CHLRE_12g519950v5 (adenylate kinase) in Chlamydomonas reinhardtii

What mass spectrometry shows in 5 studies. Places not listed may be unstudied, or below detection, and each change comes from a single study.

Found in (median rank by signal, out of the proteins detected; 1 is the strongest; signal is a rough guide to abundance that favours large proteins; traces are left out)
- cultured cells | #1600 of 7100 (3 studies, 450 to 3000)

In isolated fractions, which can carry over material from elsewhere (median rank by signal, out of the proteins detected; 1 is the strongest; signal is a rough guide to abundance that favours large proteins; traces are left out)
- cultured cells, cilia | #24 of 820 (1 study)
- cilia | #83 of 1100 (1 study)